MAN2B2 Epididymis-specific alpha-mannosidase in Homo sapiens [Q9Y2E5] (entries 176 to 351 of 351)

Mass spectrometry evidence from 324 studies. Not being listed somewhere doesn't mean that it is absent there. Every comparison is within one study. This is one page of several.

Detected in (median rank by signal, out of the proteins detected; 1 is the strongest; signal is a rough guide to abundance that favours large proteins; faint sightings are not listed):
midbrain organoids	#4300 of 6300 (1 study)
colon cancer cells	#4200 of 6100 (1 study)
MV4-11 cells	#4700 of 7400 (3 studies, 2800 to 5700)
TT cells	#4900 of 8100 (1 study)
osteoblasts	#4600 of 7100 (1 study)
SW620 cells	#4700 of 7300 (2 studies, 4100 to 5300)
Calu-3 cells	#4700 of 7400 (2 studies, 4700 to 4800)
induced pluripotent stem cells	#4700 of 7300 (1 study)
HEK293 cells	#5000 of 8100 (3 studies, 4600 to 7400)
HFFF-TERT fibroblasts (Homo sapiens with human cytomegalovirus)	#4700 of 7300 (1 study)
iPSC-derived neurons	#4600 of 6900 (3 studies, 3800 to 4800)
DLD-1 cells	#5500 of 9300 (2 studies, 4400 to 6500)
iPSC-derived astrocytes (Homo sapiens with JC polyomavirus)	#4900 of 7600 (1 study)
liver metastasis	#4800 of 7000 (1 study)
prefrontal cortex	#5300 of 8500 (1 study)
MDA-MB-468 cells	#6000 of 11000 (1 study)
HFFF2 cells (Homo sapiens with Human betaherpesvirus 5)	#4700 of 6800 (1 study)
Calu-3 cells (Homo sapiens with Severe acute respiratory syndrome coronavirus 2)	#5000 of 7500 (2 studies, 4800 to 5100)
HCT116 cells	#5500 of 8700 (3 studies, 3900 to 6300)
mobilized peripheral blood CD34+ cells	#5400 of 8300 (1 study)
Ewing sarcoma cells	#5100 of 7300 (1 study)
U2OS cells	#5600 of 8700 (1 study)
NCI-H660 cells	#5900 of 9500 (1 study)
SW480 cells	#5500 of 8200 (2 studies, 5500 to 5600)
iPSC-derived dopaminergic neurons	#5700 of 8800 (1 study)
NCI-H929 cells	#5700 of 8500 (1 study)
lymphoma cell lines	#5900 of 9100 (1 study)
HT-29 cells	#5900 of 9100 (3 studies, 4900 to 6200)
HepG2 cells	#5900 of 8500 (3 studies, 1900 to 6500)
foreskin fibroblasts	#6100 of 9000 (1 study)
embryoid bodies	#6200 of 8900 (1 study)
1321N1 cells	#6800 of 11000 (1 study)
prostate cancer cells	#6700 of 9600 (1 study)
Merkel cell carcinoma xenograft tumor (Homo sapiens with Mus musculus)	#7000 of 11000 (1 study)

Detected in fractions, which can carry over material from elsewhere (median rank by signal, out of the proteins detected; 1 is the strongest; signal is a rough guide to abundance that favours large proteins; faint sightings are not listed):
Man-13 embryonic stem cells, culture medium	#47 of 2300 (1 study)
PANC-1 cells, culture medium	#97 of 1200 (1 study)
A549 cells, late endosomes (Homo sapiens with Influenza A virus)	#320 of 7200 (1 study)
MIA PaCa-2 cells, culture medium	#140 of 1100 (1 study)
endometrial stromal cells, culture medium	#130 of 620 (1 study)
HEK293T cells, lysosomes	#310 of 2700 (1 study)
IMR-90 cells, lysosomes	#220 of 1300 (1 study)
MDA-MB-231 cells, culture medium	#470 of 2800 (2 studies, 230 to 710)
RKO cells, culture medium	#440 of 2200 (1 study)
mesenchymal stromal cells, extracellular vesicles	#460 of 2200 (1 study)
HEK293 cells, culture medium	#370 of 1300 (1 study)
SUIT-2 cells, culture medium	#460 of 1900 (1 study)
LS1034 cells, culture medium	#930 of 5700 (1 study)
A549 cells, early endosomes (Homo sapiens with Influenza A virus)	#1100 of 7400 (1 study)
engineered vascular tissue, soluble extract	#1200 of 8100 (1 study)
engineered vascular tissue, ECM-enriched extract (guanidine)	#1400 of 7800 (1 study)
colorectal cancer organoids, culture medium	#1000 of 3700 (1 study)
nasal epithelial cells, mucus	#1100 of 4000 (1 study)
SW480 cells, culture medium	#1400 of 5100 (1 study)

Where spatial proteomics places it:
lysosome (UniProt gives secreted)	U2OS cells, MRC-5 cells, HFFF2 cells, fibroblasts, HEK293 cells, iNeurons
nucleus (UniProt gives secreted)	NCI-H1568 cells, NCI-H2009 cells, NCI-H727 cells
nucleosol (UniProt gives secreted)	HCC827 cells, NCI-H322 cells

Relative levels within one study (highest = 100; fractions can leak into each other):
HCC1419 cells 100, T47D cells 83, MCF7 cells 70, MDA-MB-157 cells 59, down to HCC1143 cells 37
TALL-104 cells 100, COG-LL-394h cells 52, COG-LL-355h cells 49, Kasumi-10 cells 39, down to 697 cells 13
iPSC-derived endothelial cells 100, HUVEC 49, induced pluripotent stem cells 6
white adipose tissue 100, adipocytes 18, stromal vascular fraction 18
RPE1 cells 100, HCT116 cells 52, U2OS cells 30, HEK293T cells 25
GAMG cells 100, LNCaP cells 43, HepG2 cells 12, Jurkat cells 5, down to K562 cells 1

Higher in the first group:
6 Gy irradiation (48 h) vs untreated, in PBRM1 knockout cells [human 1BR3-hTERT immortalized fibroblasts]: 2.1× (n=2)
22Rv1 prostate cancer cells vs benign RWPE-1 cells, both in MEM [human 22Rv1 prostate cancer cells vs human RWPE-1 benign prostate epithelial cells]: 1.6× (n=3)
gefitinib (48 h) vs untreated, both with control siRNA [human A431 epidermoid carcinoma cells]: 1.6× (n=3)
osteogenic induction for 14 days vs growth medium (day 0), mock control cells [human ASC/TERT1 adipose-derived mesenchymal stem cells carrying an empty vector]: 1.5× (n=3)
20 µM E2 vs untreated [human BT474 breast cancer cells]: 1.6× (n=4)
hESC-macrophage engraftment vs no macrophages, day 3 [engineered cardiac microtissues from human embryonic stem cell-derived cardiomyocytes and fibroblasts]: 2× (n=7)
hESC-macrophage engraftment vs no macrophages, day 14 [engineered cardiac microtissues from human embryonic stem cell-derived cardiomyocytes and fibroblasts]: 2.4× (n=9)
p62 knockdown vs control shRNA [cultured human cancer cells carrying mutant p53 R273H]: 2.4× (n=2)
p53 and p62 double knockdown vs control shRNA [cultured human cancer cells carrying mutant p53 R273H]: 2× (n=2)
14 days of differentiation (PBS) vs undifferentiated [human neural stem cells differentiated in culture for 14 days vs human neural stem cells in culture]: 1.7× (n=3)
30 days of differentiation vs undifferentiated stem cells [human neocortex-derived neuroepithelial stem cell cultures]: 2.5× (n=3)
60 days of differentiation vs undifferentiated stem cells [human neocortex-derived neuroepithelial stem cell cultures]: 5× (n=3)
90 days of differentiation vs undifferentiated stem cells [human neocortex-derived neuroepithelial stem cell cultures]: 6.4× (n=3)
120 days of differentiation vs undifferentiated stem cells [human neocortex-derived neuroepithelial stem cell cultures]: 7.9× (n=2)
ATP5F1B knockout vs wild type [human HEK293 cells]: 2.6× (n=3)
hypoxia (1% O2, 1 week) vs normoxia (21% O2) [human HEK293 wild-type cells]: 1.8× (n=3)
chronic heat stress 39 °C for 1 day vs 37 °C, wild type [human HEK293T cells]: 1.8× (n=3)
chronic heat stress 39 °C for 4 days vs 37 °C, wild type [human HEK293T cells]: 2× (n=3)
chronic heat stress 39 °C for 4 days vs 37 °C, Hsp90α knockout [human HEK293T cells]: 3.3× (n=3)
chronic heat stress 39 °C for 4 days vs 37 °C, Hsp90β knockout [human HEK293T cells]: 1.9× (n=3)
14 days on 2D polystyrene vs day 0 [CD34-positive hematopoietic stem cells from mobilized peripheral blood of healthy donors, expanded in vitro]: 2.2× (n=4)
14 days on 3D PDMS scaffolds vs day 0 [CD34-positive hematopoietic stem cells from mobilized peripheral blood of healthy donors, expanded in vitro]: 2× (n=4)
ionizing radiation-induced senescence vs proliferating cells [human hTERT RPE-1 retinal pigment epithelial cells]: 2.9× (n=4)
serum starvation (0.01% FBS, 1 day) vs complete medium [proliferative early-passage human IMR90 lung fibroblasts]: 1.7× (n=3)
Ngn2-induced neurons (18 days) vs hiPSCs [human hiPSC-derived Ngn2-induced neurons vs human hiPSCs]: 44× (n=2)
day 1 vs day 0 of neuronal differentiation [H9 human embryonic stem cells differentiating into induced neurons by NGN2 induction]: 2.1× (n=2)
day 2 vs day 0 of neuronal differentiation [H9 human embryonic stem cells differentiating into induced neurons by NGN2 induction]: 5.2× (n=2)
day 4 vs day 0 of neuronal differentiation [H9 human embryonic stem cells differentiating into induced neurons by NGN2 induction]: 9.1× (n=2)
day 6 vs day 0 of neuronal differentiation [H9 human embryonic stem cells differentiating into induced neurons by NGN2 induction]: 14× (n=2); this study has 4 more such comparisons
day 7 of neuronal induction vs undifferentiated iPSCs [human iPSC-derived cells carrying doxycycline-inducible NGN2, cultured feeder-free]: quantified only in Day 7 neurons (n=3)
day 14 of neuronal induction vs undifferentiated iPSCs [human iPSC-derived cells carrying doxycycline-inducible NGN2, cultured feeder-free]: quantified only in Day 14 neurons (n=3)
day 60 vs day 5 of maturation, wild type [human iPSC-derived cardiomyocytes]: 8× (n=3)
day 60 vs day 5 of maturation, cTnC D65A mutant [human iPSC-derived cardiomyocytes]: 12× (n=3)
iPSC-derived endothelial cells (day 21) vs undifferentiated iPSCs [human iPSC-derived endothelial cells vs human induced pluripotent stem cells]: 9.5× (n=3)
day 17 of differentiation vs day 0 [human induced pluripotent stem cells differentiated into keratinocytes in culture]: 8.4× (n=5)
day 3 of neuronal differentiation vs undifferentiated iPSCs [human KOLF2.1J iPSCs differentiated into neurons in culture]: 6.6× (n=5)
day 7 of neuronal differentiation vs undifferentiated iPSCs [human KOLF2.1J iPSCs differentiated into neurons in culture]: 10× (n=5)
day 10 of neuronal differentiation vs undifferentiated iPSCs [human KOLF2.1J iPSCs differentiated into neurons in culture]: 14× (n=5)
day 14 of neuronal differentiation vs undifferentiated iPSCs [human KOLF2.1J iPSCs differentiated into neurons in culture]: 14× (n=5); this study has 2 more such comparisons
day 9 of differentiation vs day 0 iPSCs [human Ff-I01 iPSCs differentiated into hepatocyte-like cells in 2D culture]: 1.9× (n=3)
day 11 of differentiation vs day 0 iPSCs [human Ff-I01 iPSCs differentiated into hepatocyte-like cells in 2D culture]: 3.4× (n=3)
day 13 of differentiation vs day 0 iPSCs [human Ff-I01 iPSCs differentiated into hepatocyte-like cells in 2D culture]: 4.8× (n=3)
day 17 of differentiation vs day 0 iPSCs [human Ff-I01 iPSCs differentiated into hepatocyte-like cells in 2D culture]: 8.6× (n=2)
day 21 of differentiation vs day 0 iPSCs [human Ff-I01 iPSCs differentiated into hepatocyte-like cells in 2D culture]: 8.6× (n=3)
apical-out suspension culture vs Matrigel culture, both in differentiation medium for 6 days [human jejunal enteroids derived from adult stem cells]: 4.9× (n=4)
MYLIP knockdown vs non-targeting control [lysosomes isolated by Lyso-IP from human K562 CRISPRi cells (total lysosomal extract)]: 1.4× (n=3)
differentiation day 2 (48 h) vs proliferating myoblasts (day -1) [immortalized human KM155C25 skeletal muscle satellite cells]: 1.4× (n=3)
differentiation day 4 (96 h) vs proliferating myoblasts (day -1) [immortalized human KM155C25 skeletal muscle satellite cells]: 1.4× (n=3)
LNCaP prostate cancer cells vs benign RWPE-1 cells, both in MEM [human LNCaP prostate cancer cells vs human RWPE-1 benign prostate epithelial cells]: 3.2× (n=3)
10 nM R1881 vs ethanol vehicle [human LNCaP cells grown in charcoal-stripped serum medium]: 2.6× (n=3)
TGF-β1 (10 days) vs untreated [human MCF10A cells]: 1.4× (n=2)
co-culture with neural progenitor cells vs spheroids alone [human MCF-7 breast cancer cells FACS-sorted from 3D spheroids]: 1.4× (n=4)
long-term estrogen-deprived (LTED) vs parental, both serum-starved and unstimulated [human MCF7 breast cancer cells]: 2.6× (n=3)
long-term estrogen-deprived (LTED) cells in their own estrogen-free medium vs parental cells in normal medium [human MCF7 breast cancer cells]: 2.1× (n=3)
long-term estrogen deprivation vs parental regular medium [human MCF7 breast cancer cells]: 1.8× (n=3)
palbociclib (7 days) vs DMSO, in serum-containing medium [human MDA-MB-231 breast cancer cells]: 1.8× (n=2)
palbociclib (7 days) vs DMSO, serum-free medium for the last 24 h [human MDA-MB-231 breast cancer cells]: 1.8× (n=3)
100 nM crenolanib vs DMSO control [human MOLM-14 acute myeloid leukemia cells]: 1.3× (n=3)
doxycycline-induced CDS2 knockout vs DMSO vehicle [human OMM2.5 uveal melanoma cells expressing Cas9 with a doxycycline-inducible CDS2 sgRNA]: 1.8× (n=3)
RMC-7977 (168 h) vs DMSO [human PANC-1 pancreatic cancer cells]: 1.7× (n=3)
sotorasib (5 days) vs DMSO [human pancreatic ductal adenocarcinoma cells]: 1.9× (n=3)
500 nM brequinar (7 days) vs DMSO [human PaTu-8902 pancreatic cancer cells]: 2.7× (n=3)
5 uM brequinar (7 days) vs DMSO [human PaTu-8902 pancreatic cancer cells]: 3× (n=3)
IL-1β priming vs unprimed [conditioned medium of placenta-derived mesenchymal stromal cells from human donors]: 1.6× (n=3)
day 3 vs day 0 of neuronal induction, 2D culture [human ReNcell neural stem cells differentiated into neurons]: 1.8× (n=2)
day 8 vs day 0 of neuronal induction, 2D culture [human ReNcell neural stem cells differentiated into neurons]: 2.4× (n=2)
day 18 vs day 0 of neuronal induction, 2D culture [human ReNcell neural stem cells differentiated into neurons]: 4.1× (n=2)
day 3 vs day 0 of neuronal induction, 3D culture [human ReNcell neural stem cells differentiated into neurons]: 2.3× (n=2); this study has 2 more such comparisons
palbociclib 6 days vs 2 days [human RPE1 cells arrested in G1 with palbociclib]: 1.4× (n=3)
retinoic acid in 10% FBS for 6 days vs undifferentiated [human SH-SY5Y neuroblastoma cells]: 1.9× (n=3)
differentiation for 10 days vs undifferentiated, wild type [human SH-SY5Y neuroblastoma cells]: 2.4× (n=3)
abrocitinib 4 weeks vs before treatment, lesional skin [skin tape strips from adults with moderate-to-severe atopic dermatitis, abrocitinib arm]: 3.5× (n=11)
PMA-differentiated M0 macrophages vs undifferentiated THP-1 monocytes [PMA-differentiated human THP-1 macrophages vs human THP-1 cells]: 3.1× (n=3)
2% DMSO vs N2B27 medium without DMSO [human naive pluripotent stem cells differentiated in 2D culture toward trophectoderm]: 3.9×
temozolomide for 6 days vs untreated [human U251 glioblastoma cells under continuous temozolomide treatment]: 1.7× (n=5)
temozolomide for 10 days vs untreated [human U251 glioblastoma cells under continuous temozolomide treatment]: 1.6× (n=5)
temozolomide for 13 days vs untreated [human U251 glioblastoma cells under continuous temozolomide treatment]: 1.6× (n=5)
GRASP55 knockout vs wild type [secreted proteins in culture medium of human WI-26 fibroblasts]: 4.7× (n=4)
aging vs control [human WI-38 fibroblast cells]: 3.3×

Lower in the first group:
adipogenic differentiation (14 days) vs undifferentiated [human bone marrow-derived mesenchymal stromal cells expanded in culture]: 2.1× (n=5)
SARS-CoV-2 infection (24 h) vs mock [human Calu-3 cells]: 1.4× (n=3)
leader vs follower subpopulation [conditioned medium of human H1299 leader subpopulation cells vs conditioned medium of human H1299 follower subpopulation cells]: 6.2× (n=4)
conversion into adipocyte-like cells vs non-converted fibroblasts [normal human dermal fibroblasts cultured in vitro]: quantified only in Fibroblasts (n=6)
rosiglitazone vs solvent control [adipocytes differentiated in culture from stromal vascular fraction cells of human subcutaneous adipose tissue]: 1.5× (n=7)
BRG1 knockout after 8 months vs early time point [human HCT116 colorectal cancer cells]: 1.6× (n=2)
MFN2-FLAG re-expression vs MFN2 knockout [human HEK293 cells]: 1.6× (n=5)
LYSET knockout vs wild type [lysosomes purified from human HEK293T cells]: 14× (n=3)
HNF4A DNA-binding domain deletion vs wild type, at day 16 [immature hepatocytes (day 16 of differentiation) derived from human embryonic stem cells]: 1.6× (n=4)
Torin2 (24 h) vs DMSO [human HMC3 microglial cells]: 1.6× (n=3)
iPSC 201B7 vs parental dermal fibroblasts [human induced pluripotent stem cells 201B7 vs human dermal fibroblasts HDF1388 in culture]: quantified only in Fibroblasts (n=3)
passage 0 vs day 17 of differentiation [human induced pluripotent stem cells differentiated into keratinocytes in culture]: 1.6× (n=5)
HSV-1 (MOI 1, 5 days) vs mock infection [human iPSC-derived (KOLF2.1J) neurons differentiated for 21 days]: 1.6× (n=3)
ATP6V1E1 knockdown vs non-targeting control [lysosomes isolated by Lyso-IP from human K562 CRISPRi cells (total lysosomal extract)]: 3.2× (n=3)
lymphocyte-rich hepatocellular carcinoma vs adjacent normal tissue [formalin-fixed paraffin-embedded liver tissue from patients with hepatocellular carcinoma]: 1.7× (n=13)
stimulation (anti-CD3/CD28, IL-12, IL-18, 18 h) vs IL-2 only [IL-2 expanded human MAIT cells isolated from blood and cultured]: 1.6× (n=4)
cisplatin-resistant vs cisplatin-sensitive [human MDA-MB-231 triple-negative breast cancer cells]: 1.6× (n=3)
day 10 vs day 1 of differentiation, with IGF1 [primary human myotubes differentiated in culture from skeletal muscle myoblasts in serum-free medium]: 1.7× (n=4)
sotorasib plus JWJ-01-306 vs sotorasib alone (5 days) [human pancreatic ductal adenocarcinoma cells]: 1.7× (n=3)
JNJ-64619178 plus indisulam (96 h) vs DMSO [human PSN1 pancreatic cancer cells]: 2.5× (n=8)
48 h after enzymatic dissociation vs undissociated monolayer [human induced pluripotent stem cell-derived retinal pigment epithelium monolayers]: 1.6× (n=3)
enlarged cells vs contact-inhibited cells, both in palbociclib for 6 days [human RPE1 cells arrested in G1 with palbociclib]: 1.6× (n=3)
TNF plus cycloheximide (24 h) vs before treatment [culture supernatant of human THP-1 cells]: 2× (n=4)
CKD stage 5 vs healthy controls [urine of adult people]: 14× (n=6)
CKD stage 5 vs CKD stage 1 [urine of adult people]: 14× (n=9)
pulmonary tuberculosis vs lung cancer [urine of adult people]: 3× (n=15)

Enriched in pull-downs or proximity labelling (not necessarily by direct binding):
TMEM192-3xHA vs TMEM192-2xFLAG IP, in parental cells [lysosome immunoprecipitations from human 293T cells expressing tagged TMEM192]: quantified only in PAR HA LysoIP (n=4)
N3pSof probe (200 µM) vs DMSO [probe-labelled protein enrichments from human HEK293T cells]: quantified only in N3pSof 200 µM (n=4)
proN6pA probe (100 µM) vs DMSO [probe-labelled protein enrichments from human HEK293T cells]: quantified only in proN6pA 100 µM (n=4)
3D spheres enriched for cancer stem cells vs adherent 2D culture [primary high-grade serous ovarian cancer cells derived from patient ascites and cultured ex vivo]: 2.8× (n=10)

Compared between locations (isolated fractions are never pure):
late vs early endosomes, infected without amphotericin B [Homo sapiens A549 cells]: 5.6× higher (n=3)
HUVECs vs iPSCs [Homo sapiens]: 5.3× higher (n=3)
liver sinusoidal endothelial cells vs hepatocytes [Homo sapiens]: 2.2× lower (n=3)
fibroblast-like synoviocytes vs mesenchymal stromal cells [Homo sapiens]: 2.2× higher (n=5)
whole adipose tissue vs stromal vascular fraction [Homo sapiens]: 5.9× higher (n=7)